== Slc17a3 Solute carrier family 17 member 3, Rattus norvegicus [A0A0G2JX26] ==

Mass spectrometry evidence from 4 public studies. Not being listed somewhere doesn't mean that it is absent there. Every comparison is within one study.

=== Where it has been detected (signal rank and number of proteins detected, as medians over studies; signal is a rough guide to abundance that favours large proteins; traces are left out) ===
* urine: rank 800 of 1900 (1 study)
* kidney tubules: rank 1600 of 5900 (1 study)
* kidney: rank 2300 of 7300 (3 studies, 2300 to 2900)
* glomerulus: rank 2500 of 6200 (1 study)

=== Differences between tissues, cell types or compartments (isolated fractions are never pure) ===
* lung vs kidney, in Rattus norvegicus: quantified only in kidney (n=4)
* testis vs kidney, in Rattus norvegicus: quantified only in kidney (n=4)